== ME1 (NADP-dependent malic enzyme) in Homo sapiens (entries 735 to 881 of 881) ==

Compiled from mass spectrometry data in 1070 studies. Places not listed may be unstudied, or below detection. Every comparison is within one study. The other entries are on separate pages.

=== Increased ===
- human hiPSC-derived Ngn2-induced neurons vs human hiPSCs; Ngn2-induced neurons (18 days) vs hiPSCs: 7-fold (n=2)
- H9 human embryonic stem cells differentiating into induced neurons by NGN2 induction; day 1 vs day 0 of neuronal differentiation: 2.5-fold (n=2)
- H9 human embryonic stem cells differentiating into induced neurons by NGN2 induction; day 2 vs day 0 of neuronal differentiation: 2.9-fold (n=2)
- H9 human embryonic stem cells differentiating into induced neurons by NGN2 induction; day 4 vs day 0 of neuronal differentiation: 2.4-fold (n=2)
- H9 human embryonic stem cells differentiating into induced neurons by NGN2 induction; day 6 vs day 0 of neuronal differentiation: 1.5-fold (n=2); this study has 2 more such comparisons
- human iPSC-derived NGN2-induced glial-free excitatory neurons (igNeurons) differentiated from iPSCs; day 21 vs day 15 of differentiation: 1.6-fold (n=3)
- human iPSC-derived NGN2-induced glial-free excitatory neurons (igNeurons) differentiated from iPSCs; day 40 neurons vs undifferentiated iPSCs: 3.8-fold (n=3)
- human H9 embryonic stem cell-derived induced neurons at day 20 of differentiation; ATG12 knockout vs wild type: 1.3-fold (n=4)
- human iPSC-derived cells carrying doxycycline-inducible NGN2, cultured feeder-free; day 7 of neuronal induction vs undifferentiated iPSCs: 2-fold (n=3)
- human iPSC-derived cells carrying doxycycline-inducible NGN2, cultured feeder-free; day 14 of neuronal induction vs undifferentiated iPSCs: 2.8-fold (n=3)
- laser-microdissected inner epidermis (excluding stratum corneum) of human skin biopsies; lesional vs non-lesional skin of psoriasis patients: 1.5-fold (n=8)
- decellularized extracellular matrix deposited by iPSC-derived cardiac fibroblasts; pro-fibrotic conditions (no bFGF, higher seeding density) vs control (bFGF): 3.3-fold (n=3)
- human iPSC-derived cardiomyocytes; day 60 vs day 5 of maturation, wild type: 4.3-fold (n=3)
- human iPSC-derived cardiomyocytes; day 60 vs day 5 of maturation, cTnC D65A mutant: 13-fold (n=3)
- human iPSC-derived endothelial cells vs human induced pluripotent stem cells; iPSC-derived endothelial cells (day 21) vs undifferentiated iPSCs: 4.8-fold (n=3)
- human induced pluripotent stem cells differentiated into keratinocytes in culture; day 17 of differentiation vs day 0: 3.1-fold (n=5)
- macrophages differentiated from human induced pluripotent stem cells; IFNγ plus LPS (48 h) vs untreated: 1.5-fold (n=3)
- macrophages differentiated from human induced pluripotent stem cells; IFNγ plus LPS vs IL-4 (48 h): 1.6-fold (n=3)
- human KOLF2.1J iPSCs differentiated into neurons in culture; day 21 of neuronal differentiation vs undifferentiated iPSCs: 2.1-fold (n=5)
- human KOLF2.1J iPSCs differentiated into neurons in culture; day 28 of neuronal differentiation vs undifferentiated iPSCs: 4.1-fold (n=5)
- human K562 leukemia cells; CDS2 knockout vs control sgRNA: 1.8-fold (n=4)
- lysosomes isolated by Lyso-IP from human K562 CRISPRi cells (total lysosomal extract); ATP6V1E1 knockdown vs non-targeting control: 2.6-fold (n=3)
- human K562 cells stably transduced with a lentiviral vector; LIN28A overexpression vs empty vector: 1.3-fold (n=3)
- immortalized human KM155C25 skeletal muscle satellite cells; differentiation day 3 (72 h) vs proliferating myoblasts (day -1): 1.4-fold (n=3)
- immortalized human KM155C25 skeletal muscle satellite cells; differentiation day 4 (96 h) vs proliferating myoblasts (day -1): 2-fold (n=3)
- fresh-frozen tumour tissue from patients with liver or bile duct cancers; hepatocellular carcinoma vs intrahepatic cholangiocarcinoma on normal liver: 2.7-fold (n=6)
- human LNCaP prostate cancer cells grown as 3D organoids in matrix; bicalutamide-resistant vs parental: 2.2-fold (n=4)
- human LNCaP prostate cancer cells grown as 3D organoids in matrix; apalutamide-resistant vs parental: 2.9-fold (n=4)
- human LNCaP prostate cancer cells vs human RWPE-1 benign prostate epithelial cells; LNCaP prostate cancer cells vs benign RWPE-1 cells, both in MEM: 1.9-fold (n=3)
- human LNCaP cells grown in charcoal-stripped serum medium; 10 nM R1881 vs ethanol vehicle: 2-fold (n=3)
- human MCF7 breast cancer cells; long-term estrogen-deprived (LTED) vs parental, both serum-starved and unstimulated: 1.9-fold (n=3)
- human MDA-MB-231 triple-negative breast cancer cells; cisplatin-resistant vs cisplatin-sensitive: 1.5-fold (n=3)
- human MDA-MB-231 breast cancer cells; palbociclib (7 days) vs DMSO, in serum-containing medium: 2.5-fold (n=2)
- human MDA-MB-231 breast cancer cells; palbociclib (7 days) vs DMSO, serum-free medium for the last 24 h: 2.1-fold (n=3)
- serum-free culture medium of human MDA-MB-231 breast cancer cells; palbociclib (7 days) vs DMSO: 1.9-fold (n=3)
- human MDA-MB-231 triple-negative breast cancer cells; radioresistant vs parental (radiosensitive): 1.7-fold (n=3)
- human MDA-MB-231BR breast cancer cells; Plasmax vs DMEM culture medium: quantified only in Plasmax (n=3)
- primary human monocyte-derived macrophages differentiated in vitro from blood CD14+ monocytes; M2c (M-CSF, then IL-10) vs M1 (GM-CSF, then LPS and IFN-γ): 5.9-fold (n=4)
- human monocyte-derived M1 macrophages (M-CSF differentiated, then LPS and IFN-γ for 2 days); extracellular ORF8 (48 h) vs mock: 2-fold (n=3)
- monocyte-derived myeloid cells from healthy human blood donors; CAF-induced MDSC vs immature dendritic cells: 8.3-fold (n=3)
- primary human myotubes differentiated in culture from skeletal muscle myoblasts in serum-free medium; IGF1 supplementation vs none, day 5 of differentiation: 1.6-fold (n=4)
- primary human myotubes differentiated in culture from skeletal muscle myoblasts in serum-free medium; IGF1 supplementation vs none, day 7 of differentiation: 1.7-fold (n=4)
- primary human myotubes differentiated in culture from skeletal muscle myoblasts in serum-free medium; IGF1 supplementation vs none, day 8 of differentiation: 1.9-fold (n=4)
- primary human myotubes differentiated in culture from skeletal muscle myoblasts in serum-free medium; IGF1 supplementation vs none, day 9 of differentiation: 1.6-fold (n=4); this study has 3 more such comparisons
- human OCI-Ly18 diffuse large B cell lymphoma cells; DOT1L inhibitor plus EZH2 inhibitor vs DMSO: 1.8-fold (n=4)
- human OMM2.5 uveal melanoma cells expressing Cas9 with a doxycycline-inducible CDS2 sgRNA; doxycycline-induced CDS2 knockout vs DMSO vehicle: 1.5-fold (n=3)
- human PANC-1 pancreatic cancer cells; RMC-7977 (168 h) vs DMSO: 1.9-fold (n=3)
- formalin-fixed paraffin-embedded pancreas tissue from people; acinar cell carcinoma vs normal: 2.1-fold (n=9)
- human pancreatic ductal adenocarcinoma cells; sotorasib (5 days) vs DMSO: 1.6-fold (n=3)
- human pancreatic ductal adenocarcinoma cells; JWJ-01-306 (5 days) vs DMSO: 1.8-fold (n=3)
- human pancreatic ductal adenocarcinoma cells; sotorasib plus JWJ-01-306 vs sotorasib alone (5 days): 1.6-fold (n=3)
- pancreatic cells differentiated in vitro from human embryonic stem cell line HUES8; day 59 duct-like organoids vs day 13 pancreatic progenitors: 1.8-fold (n=3)
- human PC3 prostate cancer cells vs human RWPE-1 benign prostate epithelial cells; PC3 prostate cancer cells vs benign RWPE-1 cells, both in MEM: 3.3-fold (n=3)
- single human PC3 prostate cancer cells; cisplatin-induced drug-resistant cells vs parental: 1.9-fold (n=72)
- human ReNcell neural stem cells differentiated into neurons; day 8 vs day 0 of neuronal induction, 2D culture: 1.5-fold (n=2)
- human ReNcell neural stem cells differentiated into neurons; day 18 vs day 0 of neuronal induction, 2D culture: 1.6-fold (n=2)
- human RPE1 cells arrested in G1 with palbociclib; palbociclib alone (enlarged) vs palbociclib plus Torin1 for 6 days: 1.8-fold (n=3)
- human RPE1 cells arrested in G1 with palbociclib; enlarged cells vs contact-inhibited cells, both in palbociclib for 6 days: 1.6-fold (n=3)
- human SH-SY5Y neuroblastoma cells; differentiation for 10 days vs undifferentiated, wild type: 2.3-fold (n=3)
- human SK-MEL-2 melanoma cells; CDS2 knockout vs control sgRNA: 1.7-fold (n=4)
- human SW1222 colorectal cancer cells; acidic pH 6.4 vs pH 7.4, both in hypoxia: 1.5-fold (n=3)
- post-mortem middle temporal lobe grey matter from human donors; early-onset Alzheimer's disease vs age-matched cognitively unimpaired younger controls: 1.5-fold (n=11)
- PMA-differentiated human THP-1 macrophages vs human THP-1 cells; PMA-differentiated M0 macrophages vs undifferentiated THP-1 monocytes: 3.8-fold (n=3)
- human naive pluripotent stem cells differentiated in 2D culture toward trophectoderm; 2% DMSO vs N2B27 medium without DMSO: 2-fold
- human U2OS cells; EL133 vs DMSO: 1.9-fold (n=4)

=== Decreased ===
- human 22Rv1 prostate cancer cells vs human RWPE-1 benign prostate epithelial cells; 22Rv1 prostate cancer cells vs benign RWPE-1 cells, both in MEM: 3.4-fold (n=3)
- human A549 lung carcinoma cells (lysate); actinomycin D + nutlin-3a vs untreated: 1.8-fold (n=3)
- primary human brain astrocytes cultured from healthy cortical tissue; HIV-1 and SARS-CoV-2 co-infection vs mock: 1.3-fold (n=3)
- surgically resected breast tissue from patients with triple-negative breast cancer; triple-negative breast tumor vs matched adjacent non-tumor tissue: 2.1-fold (n=9)
- 10-week cortical organoids differentiated from human induced pluripotent stem cells vs human induced pluripotent stem cells (UCLiOO017-A-1 line); cortical organoids (BrainPhys medium) vs undifferentiated iPSCs: 2.3-fold (n=3)
- cultured human cells (FamC set); Torin vs DMSO: 1.4-fold (n=4)
- embryoid bodies differentiated from human hi12 iPSCs vs human hi12 induced pluripotent stem cells; embryoid bodies vs iPSCs: 1.4-fold (n=3)
- embryoid bodies differentiated from human H9 embryonic stem cells vs human H9 embryonic stem cells; embryoid body differentiation vs undifferentiated stem cells: 1.3-fold (n=3)
- esophageal epithelial biopsies from adults; eosinophilic esophagitis vs healthy control: 2.1-fold (n=10)
- human Flp-In T-REx HEK293 cells inducibly expressing V5-FLAG-tagged GCase or empty vector; E326K GCase overexpression vs empty vector: 1.4-fold (n=2)
- human Flp-In T-REx HEK293 cells inducibly expressing V5-FLAG-tagged GCase or empty vector; L444P GCase overexpression vs empty vector: 1.4-fold (n=2)
- human HEK293T cells; chronic heat stress 39 °C for 1 day vs 37 °C, wild type: 1.9-fold (n=3)
- human HFF-1 foreskin fibroblasts; HCMV infection (72 h) vs mock, in wild-type cells: 1.6-fold (n=4)
- human induced pluripotent stem cells 201B7 vs human dermal fibroblasts HDF1388 in culture; iPSC 201B7 vs parental dermal fibroblasts: 3.6-fold (n=3)
- human KOLF2.1J iPSCs differentiated into neurons in culture; day 7 of neuronal differentiation vs undifferentiated iPSCs: 2.5-fold (n=5)
- human KOLF2.1J iPSCs differentiated into neurons in culture; day 10 of neuronal differentiation vs undifferentiated iPSCs: 1.5-fold (n=5)
- human Ff-I01 iPSCs differentiated into hepatocyte-like cells in 2D culture; day 7 of differentiation vs day 0 iPSCs: 1.8-fold (n=3)
- human Ff-I01 iPSCs differentiated into hepatocyte-like cells in 2D culture; day 13 of differentiation vs day 0 iPSCs: 1.4-fold (n=3)
- human Ff-I01 iPSCs differentiated into hepatocyte-like cells in 2D culture; day 17 of differentiation vs day 0 iPSCs: 1.5-fold (n=2)
- human K562 chronic myeloid leukemia cells and their imatinib-resistant derivative ImR; imatinib-resistant ImR vs parental K562, both drug-free: 1.6-fold (n=4)
- human MCF-7 breast cancer cells FACS-sorted from 3D spheroids; co-culture with neural progenitor cells vs spheroids alone: 1.5-fold (n=4)
- human MDA-MB-231 breast cancer cells; BMH-21 (18 h) vs untreated: 1.5-fold (n=5)
- human OE33 oesophageal adenocarcinoma cells; radioresistant OE33R vs parental radiosensitive OE33P: 1.5-fold (n=4)
- human PaTu-8902 pancreatic cancer cells; 5 uM brequinar (24 h) vs DMSO: 1.3-fold (n=3)
- human PaTu-8902 pancreatic cancer cells; 500 nM brequinar (7 days) vs DMSO: 1.8-fold (n=3)
- human PaTu-8902 pancreatic cancer cells; 5 uM brequinar (7 days) vs DMSO: 1.5-fold (n=3)
- human SH-SY5Y neuroblastoma cells; differentiated vs undifferentiated, wild type: 1.8-fold (n=3)
- sonicate fluid from arthroplasty components removed at revision surgery from people; periprosthetic joint infection vs non-infectious arthroplasty failure: 2.8-fold (n=24)
- PMA-differentiated human THP-1 macrophages stimulated with LPS and IFNγ for 3 h; 2-bromopalmitate vs DMSO vehicle: 1.7-fold (n=3)

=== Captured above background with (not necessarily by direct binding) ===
- anti-FLAG pull-downs from human HEK293T cells co-expressing FICD and PLD3; FICD-FLAG pull-down vs untagged FICD control: 2.6-fold (n=3)
- streptavidin-type (NeutrAvidin) enrichment of probe-labelled proteins from human SJSA-1 cells; OB-b3 probe vs parent compound OB-b alone: quantified only in probe (n=4)
- streptavidin pull-downs of biotin-phenol-labeled proteins from human UW228 medulloblastoma cells expressing FRS2 fusions; FRS2-APEX2 pull-down vs FRS2-mNeonGreen no-APEX control, in serum-free medium: 2.2-fold (n=3)

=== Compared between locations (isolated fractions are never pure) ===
- Homo sapiens; embryonal carcinoma cells vs foreskin fibroblasts: 3.1-fold lower (n=3)
- Homo sapiens A549 cells; late vs early endosomes, infected without amphotericin B: 1.7-fold higher (n=3)
- Homo sapiens; primary adipocytes vs stromal vascular fraction: 6.6-fold higher (n=7)
- extracellular vesicles isolated by density gradient from postmortem brain tissue of individuals with Alzheimer's disease; density fraction 4 (endo-lysosomal-enriched EVs) vs fraction 1 (plasma membrane-enriched EVs): 2.2-fold lower (n=8)
- extracellular vesicles isolated by density gradient from postmortem brain tissue of individuals with Alzheimer's disease; density fraction 7 (mitochondria-enriched EVs) vs fraction 4 (endo-lysosomal-enriched EVs): 1.7-fold lower (n=8)
- extracellular vesicles isolated by density gradient from postmortem brain tissue of individuals with Alzheimer's disease; density fraction 8 vs fraction 1: 3.5-fold lower (n=5)
- archival FFPE triple-negative breast cancer tissue, laser-microdissected cellular neighborhoods; immune-enriched vs tumor-enriched cellular neighborhood: 3.7-fold higher (n=4)
- FACS-sorted T cell populations from peripheral blood of healthy adult volunteers; MAIT cells vs non-MAIT CD3+ T cells: quantified only in MAIT cells (n=3)
- FACS-sorted T cell populations from peripheral blood of healthy adult volunteers; MAIT cells vs non-MAIT CD8+ T cells: quantified only in MAIT cells (n=3)
- Homo sapiens CD4+ T cells; nucleus vs cytosol, resting cells: 2.3-fold lower (n=3)
- Homo sapiens CD4+ T cells; membrane/organelle fraction vs cytosol, resting cells: 2.7-fold lower (n=3)
- cortical brain tissue of healthy adult humans; isolated cerebral vessels vs bulk cortical tissue: 3.9-fold lower (n=4)
- Homo sapiens cultured cells; nucleus vs cytoplasm in mock-infected cells: 3.3-fold lower (n=4)
- conditioned medium of human DiFi colorectal cancer cells; exomeres vs extracellular vesicle pellet, 2D culture: 9.8-fold higher (n=3)
- conditioned medium of human DiFi colorectal cancer cells; supermeres vs extracellular vesicle pellet, 2D culture: 5.8-fold higher (n=3)
- conditioned medium of human DiFi colorectal cancer cells; exomeres vs extracellular vesicle pellet, 3D culture: 4.6-fold higher (n=3)
- conditioned medium of human DiFi colorectal cancer cells; supermeres vs extracellular vesicle pellet, 3D culture: 3.1-fold higher (n=3)
- laser-capture microdissected formalin-fixed lung tissue from humans; epithelium overlying fibroblastic foci vs IPF alveoli: 1.7-fold lower (n=11)
- laser-microdissected epithelial cells from human fallopian tube lesions and high-grade serous carcinoma; FOXJ1-positive vs FOXJ1-negative epithelium: 1.5-fold higher (n=25)
- laser-capture microdissected formalin-fixed lung tissue from humans; fibroblastic foci vs IPF alveoli: 2.5-fold lower (n=12)
- Homo sapiens; fibroblasts vs iPSCs: 2.6-fold higher (n=3)
- Homo sapiens; foreskin fibroblasts vs H9 embryonic stem cells: 1.7-fold higher (n=3)
- Homo sapiens; foreskin fibroblasts vs HS980 embryonic stem cells: 1.7-fold higher (n=3)
- Homo sapiens foreskin fibroblasts; nuclear vs cytoplasmic fraction, mock-infected: 4-fold lower (n=3)
- Homo sapiens HEK293F cells; nuclear fraction vs cytoplasmic fraction: quantified only in cytoplasm input (n=4)
- Homo sapiens; hepatic stellate cells vs hepatocytes: 13-fold higher (n=3)
- Homo sapiens; HepG2 cells vs PH5CH hepatocytes: 34-fold lower (n=3)
- Homo sapiens; HLE cells vs PH5CH hepatocytes: 2.2-fold lower (n=3)
- Homo sapiens; HT-29 cells vs iPSCs: 3.4-fold higher (n=3)
- Homo sapiens; Huh-7 Lunet hepatoma cells vs HEK293 cells: 6.2-fold higher (n=4)
- Homo sapiens; HUVECs vs iPSCs: 3-fold higher (n=3)
- Homo sapiens; hiPS cells vs HEK293 cells, both carrying inducible KRAB-dCas9: 6.5-fold lower (n=3)
- Homo sapiens; KURAMOCHI vs NIHOVCAR3 cells: 3.1-fold lower (n=6)
- Homo sapiens; KURAMOCHI vs CAOV3 cells: 2.6-fold lower (n=6)
- Homo sapiens; liver sinusoidal endothelial cells vs hepatocytes: 8.8-fold higher (n=3)
- Homo sapiens; MCF-7 vs HEK293 cells: 2-fold higher (n=3)
- extracellular vesicles from human MDA-MB-231 breast cancer cells; MoVes vs small EVs: 3-fold higher (n=3)
- human neural stem cells; nucleus vs whole cell input: 5.3-fold lower (n=4)
- human neural stem cells; nucleus vs cytosol: 7.2-fold lower (n=4)
- Homo sapiens; ductal organoids vs exocrine tissue: 7.1-fold higher (n=2)
- Homo sapiens; PC3 vs 22RV1 cells, both vehicle controls in full medium: 1.6-fold higher (n=2)
- Homo sapiens; RKO cells vs iPSCs: 4.1-fold lower (n=3)
- Homo sapiens; subacromial bursa vs supraspinatus tendon: 2-fold higher (n=7)
- Homo sapiens; fibroblast-like synoviocytes vs mesenchymal stromal cells: 1.7-fold lower (n=5)
- Homo sapiens trophectoderm stem cells; extruded nanovesicles vs whole cell lysate: 3.1-fold higher (n=5)
- Homo sapiens trophectoderm stem cells; extracellular vesicles vs whole cell lysate: 2.3-fold higher (n=6)
- Homo sapiens; whole adipose tissue vs stromal vascular fraction: 4.2-fold higher (n=7)
- laser-microdissected formalin-fixed post-mortem human brain tissue; white matter vs cortex in control brain: 2.2-fold lower (n=3)

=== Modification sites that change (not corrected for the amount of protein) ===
- K353 acetylation (P48163): human HAP1 cells; HDAC3 knockout with catalytically inactive HDAC3 vs wild type: 1.3-fold lower (n=3)
- S219 phosphorylation (P48163): differentiated human SGBS adipocytes at day 12; 2 µM rosiglitazone vs solvent control: 4.4-fold higher (n=4)